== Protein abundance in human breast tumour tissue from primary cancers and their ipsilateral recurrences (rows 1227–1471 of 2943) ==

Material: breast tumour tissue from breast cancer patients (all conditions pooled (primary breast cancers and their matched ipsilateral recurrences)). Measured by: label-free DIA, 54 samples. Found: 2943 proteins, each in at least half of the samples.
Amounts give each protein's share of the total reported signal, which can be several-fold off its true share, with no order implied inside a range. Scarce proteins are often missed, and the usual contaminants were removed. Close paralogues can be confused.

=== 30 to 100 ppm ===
Symbol	Protein
ABI1	Abl interactor 1
ABI3BP	Target of Nesh-SH3
ACOT9	Acyl-coenzyme A thioesterase 9, mitochondrial
ACSL3	Fatty acid CoA ligase Acsl3
ADD1	Alpha-adducin
ADPRS	ADP-ribosylhydrolase ARH3
ADRM1	Proteasomal ubiquitin receptor ADRM1
ADSL	Adenylosuccinate lyase
AFG3L2	Mitochondrial inner membrane m-AAA protease component AFG3L2
AGK	Acylglycerol kinase, mitochondrial
AIP	AH receptor-interacting protein
ALDH1L2	Mitochondrial 10-formyltetrahydrofolate dehydrogenase
ALDH3A2	Aldehyde dehydrogenase family 3 member A2
AP1G1	AP-1 complex subunit gamma-1
AP1M2	AP-1 complex subunit mu-2
APOO	MICOS complex subunit MIC26
APPL1	DCC-interacting protein 13-alpha
ARAP1	Arf-GAP with Rho-GAP domain, ANK repeat and PH domain-containing protein 1
ARF6	ADP-ribosylation factor 6
ARPC1A	Actin-related protein 2/3 complex subunit 1A
ASS1	Argininosuccinate synthase
ATG3	Ubiquitin-like-conjugating enzyme ATG3
ATP5ME	ATP synthase F(0) complex subunit e, mitochondrial
BAG2	BAG family molecular chaperone regulator 2
BAG6	Large proline-rich protein BAG6
BLMH	Bleomycin hydrolase
C1R	Complement C1r subcomponent
C6	Complement component C6
CAVIN2	Caveolae-associated protein 2
CCDC6	Coiled-coil domain-containing protein 6
CCS	Copper chaperone for superoxide dismutase
CD36	Platelet glycoprotein 4
CD47	Leukocyte surface antigen CD47
CFI	Complement factor I
CHDH	Choline dehydrogenase, mitochondrial
CILP	Cartilage intermediate layer protein 1
CLNS1A	Methylosome subunit pICln
CLTA	Clathrin light chain A
CMBL	Carboxymethylenebutenolidase homolog
CNP	2',3'-cyclic-nucleotide 3'-phosphodiesterase
COASY	Bifunctional coenzyme A synthase
COMP	Cartilage oligomeric matrix protein
COPS2	COP9 signalosome complex subunit 2
COPS6	COP9 signalosome complex subunit 6
CPOX	Oxygen-dependent coproporphyrinogen-III oxidase, mitochondrial
CPQ	Carboxypeptidase Q
CPXM1	Probable carboxypeptidase X1
CRAT	Carnitine O-acetyltransferase
CRYAB	Alpha-crystallin B chain
CSTB	Cystatin-B
CTBP1	C-terminal-binding protein 1
CUL3	Cullin-3
DAP3	Small ribosomal subunit protein mS29
DBN1	Drebrin
DCTN3	Dynactin subunit 3
DCTPP1	dCTP pyrophosphatase 1
DDI2	Protein DDI1 homolog 2
DDX42	ATP-dependent RNA helicase DDX42
DENR	Density-regulated protein
DERA	Deoxyribose-phosphate aldolase
DHRS7	Dehydrogenase/reductase SDR family member 7
DIAPH1	Protein diaphanous homolog 1
DNM3	Dynamin-3
DPYSL4	Dihydropyrimidinase-related protein 4
DSG2	Desmoglein-2
DYNC1I2	Cytoplasmic dynein 1 intermediate chain 2
EEF1A2	Elongation factor 1-alpha 2
EIF2A	Eukaryotic translation initiation factor 2A
EIF2B4	Translation initiation factor eIF2B subunit delta
EIF2S2	Eukaryotic translation initiation factor 2 subunit 2
EIF3I	Eukaryotic translation initiation factor 3 subunit I
EIF3K	Eukaryotic translation initiation factor 3 subunit K
EIF5	Eukaryotic translation initiation factor 5
EMC1	ER membrane protein complex subunit 1
ENO2	Gamma-enolase
EPS15	Epidermal growth factor receptor substrate 15
EPS15L1	Epidermal growth factor receptor substrate 15-like 1
ERLIN2	Erlin-2
ERO1A	ERO1-like protein alpha
ESYT2	Extended synaptotagmin-2
FABP3	Fatty acid-binding protein, heart
FAHD1	Oxaloacetate tautomerase FAHD1, mitochondrial
FBLN5	Fibulin-5
FDXR	NADPH:adrenodoxin oxidoreductase, mitochondrial
FIS1	Mitochondrial fission 1 protein
FNTA	Protein farnesyltransferase/geranylgeranyltransferase type-1 subunit alpha
FUBP3	Far upstream element-binding protein 3
FUCA1	Tissue alpha-L-fucosidase
GALNT2	Polypeptide N-acetylgalactosaminyltransferase 2
GLA	Alpha-galactosidase A
GMDS	GDP-mannose 4,6 dehydratase
GNA13	Guanine nucleotide-binding protein subunit alpha-13
GNG12	Guanine nucleotide-binding protein G(I)/G(S)/G(O) subunit gamma-12
GPD1	Glycerol-3-phosphate dehydrogenase [NAD(+)], cytoplasmic
GPD1L	Glycerol-3-phosphate dehydrogenase 1-like protein
GPS1	COP9 signalosome complex subunit 1
GSPT1	Eukaryotic peptide chain release factor GTP-binding subunit ERF3A
GSTT1	Glutathione S-transferase theta-1
HAGH	Hydroxyacylglutathione hydrolase, mitochondrial
HGS	Hepatocyte growth factor-regulated tyrosine kinase substrate
HINT1	Adenosine 5'-monophosphoramidase HINT1
HLA-A	HLA class I histocompatibility antigen, A alpha chain
HLA-DQB1	HLA class II histocompatibility antigen, DQ beta 1 chain
HLA-DRB1	HLA class II histocompatibility antigen, DRB1 beta chain
HMGB2	High mobility group protein B2
HMGCL	Hydroxymethylglutaryl-CoA lyase, mitochondrial
HMOX2	Heme oxygenase 2
HSDL2	Hydroxysteroid dehydrogenase-like protein 2
HSPB6	Heat shock protein beta-6
HTRA1	Serine protease HTRA1
IDE	Insulin-degrading enzyme
IDH3B	Isocitrate dehydrogenase [NAD] subunit beta, mitochondrial
IFI44	Interferon-induced protein 44
IGKV4-1	Immunoglobulin kappa variable 4-1
IMPA1	Inositol monophosphatase 1
IPO7	Importin-7
ISG15	Ubiquitin-like protein ISG15
LARP1	La-related protein 1
LBP	Lipopolysaccharide-binding protein
LNPK	Endoplasmic reticulum junction formation protein lunapark
LRRC15	Leucine-rich repeat-containing protein 15
LSM1	U6 snRNA-associated Sm-like protein LSm1
LTBP2	Latent-transforming growth factor beta-binding protein 2
MAL2	Protein MAL2
MAN2B1	Lysosomal alpha-mannosidase
MFAP4	Microfibril-associated glycoprotein 4
MGLL	Monoglyceride lipase
MRC2	C-type mannose receptor 2
MRE11	Double-strand break repair protein MRE11
MT-CO2	Cytochrome c oxidase subunit 2
MTHFD1L	Monofunctional C1-tetrahydrofolate synthase, mitochondrial
MX2	Interferon-induced GTP-binding protein Mx2
MYH10	Myosin-10
MYLK	Myosin light chain kinase, smooth muscle
NAPRT	Nicotinate phosphoribosyltransferase
NAXE	NAD(P)H-hydrate epimerase
NCLN	BOS complex subunit NCLN
NDUFA12	NADH dehydrogenase [ubiquinone] 1 alpha subcomplex subunit 12
NDUFB4	NADH dehydrogenase [ubiquinone] 1 beta subcomplex subunit 4
NDUFB9	NADH dehydrogenase [ubiquinone] 1 beta subcomplex subunit 9
NES	Nestin
NHP2	H/ACA ribonucleoprotein complex subunit 2
NOP2	28S rRNA (cytosine(4447)-C(5))-methyltransferase
NUP107	Nuclear pore complex protein Nup107
NUP155	Nuclear pore complex protein Nup155
NUP210	Nuclear pore membrane glycoprotein 210
NUP93	Nuclear pore complex protein Nup93
NUP98	Nuclear pore complex protein Nup98-Nup96
OSBP	Oxysterol-binding protein 1
P3H1	Prolyl 3-hydroxylase 1
PACSIN2	Protein kinase C and casein kinase substrate in neurons protein 2
PAPSS1	Bifunctional 3'-phosphoadenosine 5'-phosphosulfate synthase 1
PARP9	Protein mono-ADP-ribosyltransferase PARP9
PDCD10	Programmed cell death protein 10
PDIA5	Protein disulfide-isomerase A5
PDLIM4	PDZ and LIM domain protein 4
PEA15	Astrocytic phosphoprotein PEA-15
PFAS	Phosphoribosylformylglycinamidine synthase
PFDN1	Prefoldin subunit 1
PFKM	ATP-dependent 6-phosphofructokinase, muscle type
PGAM5	Serine/threonine-protein phosphatase PGAM5, mitochondrial
PGLYRP2	N-acetylmuramoyl-L-alanine amidase
PITRM1	Presequence protease, mitochondrial
PLEKHO2	Pleckstrin homology domain-containing family O member 2
PLOD3	Multifunctional procollagen lysine hydroxylase and glycosyltransferase LH3
PLPBP	Pyridoxal phosphate homeostasis protein
PPA2	Inorganic pyrophosphatase 2, mitochondrial
PPP5C	Serine/threonine-protein phosphatase 5
PRKAA1	5'-AMP-activated protein kinase catalytic subunit alpha-1
PSMB10	Proteasome subunit beta type-10
PSME3	Proteasome activator complex subunit 3
PTGES2	Prostaglandin E synthase 2
PTGIS	Prostacyclin synthase
PTK7	Inactive tyrosine-protein kinase 7
RAB3GAP2	Rab3 GTPase-activating protein non-catalytic subunit
RDH14	Retinol dehydrogenase 14
RHOG	Rho-related GTP-binding protein RhoG
RMDN1	Regulator of microtubule dynamics protein 1
RPA1	Replication protein A 70 kDa DNA-binding subunit
RPL30	Large ribosomal subunit protein eL30
RPL32	Large ribosomal subunit protein eL32
RPL5	Large ribosomal subunit protein uL18
RPS21	Small ribosomal subunit protein eS21
RPS5	Small ribosomal subunit protein uS7
RRAS	Ras-related protein R-Ras
SAE1	SUMO-activating enzyme subunit 1
SART3	Spliceosome associated factor 3, U4/U6 recycling protein
SCPEP1	Retinoid-inducible serine carboxypeptidase
SCRIB	Protein scribble homolog
SEC24D	Protein transport protein Sec24D
SEPTIN1	Septin-1
SEPTIN8	Septin-8
SERPINA5	Plasma serine protease inhibitor
SERPINA6	Corticosteroid-binding globulin
SF3A3	Splicing factor 3A subunit 3
SH3GLB2	Endophilin-B2
SHMT1	Serine hydroxymethyltransferase, cytosolic
SKIC3	Superkiller complex protein 3
SLC25A1	Tricarboxylate transport protein, mitochondrial
SLC2A1	Solute carrier family 2, facilitated glucose transporter member 1
SMAP2	Stromal membrane-associated protein 2
SMU1	WD40 repeat-containing protein SMU1
SNRNP40	U5 small nuclear ribonucleoprotein 40 kDa protein
SNTB2	Beta-2-syntrophin
SNU13	NHP2-like protein 1
SNX5	Sorting nexin-5
SORBS2	Sorbin and SH3 domain-containing protein 2
SPR	Sepiapterin reductase
SRP72	Signal recognition particle subunit SRP72
SRSF9	Serine/arginine-rich splicing factor 9
STAT2	Signal transducer and activator of transcription 2
STRAP	Serine-threonine kinase receptor-associated protein
STUB1	E3 ubiquitin-protein ligase CHIP
SUCLA2	Succinate--CoA ligase [ADP-forming] subunit beta, mitochondrial
SUN2	SUN domain-containing protein 2
SURF4	Surfeit locus protein 4
TBCB	Tubulin-folding cofactor B
TES	Testin
TFAM	Transcription factor A, mitochondrial
THEM6	Protein THEM6
THY1	Thy-1 membrane glycoprotein
TIMM13	Mitochondrial import inner membrane translocase subunit Tim13
TIMM44	Mitochondrial import inner membrane translocase subunit TIM44
TIMP1	Metalloproteinase inhibitor 1
TINAGL1	Tubulointerstitial nephritis antigen-like
TMED4	Transmembrane emp24 domain-containing protein 4
TMT1A	Thiol S-methyltransferase TMT1A
TOLLIP	Toll-interacting protein
TOM1	Target of Myb1 membrane trafficking protein
TOMM22	Mitochondrial import receptor subunit TOM22 homolog
TP53BP1	TP53-binding protein 1
TPP2	Tripeptidyl-peptidase 2
TRIOBP	TRIO and F-actin-binding protein
TXN	Thioredoxin
TXNRD1	Thioredoxin reductase 1, cytoplasmic
UAP1	UDP-N-acetylhexosamine pyrophosphorylase
UBR4	E3 ubiquitin-protein ligase UBR4
UBXN1	UBX domain-containing protein 1
UCHL5	Ubiquitin carboxyl-terminal hydrolase isozyme L5
UMPS	Uridine 5'-monophosphate synthase
USP7	Ubiquitin carboxyl-terminal hydrolase 7
VPS13C	Intermembrane lipid transfer protein VPS13C
VPS4B	Vacuolar protein sorting-associated protein 4B
WASHC5	WASH complex subunit 5
ZNF24	Zinc finger protein 24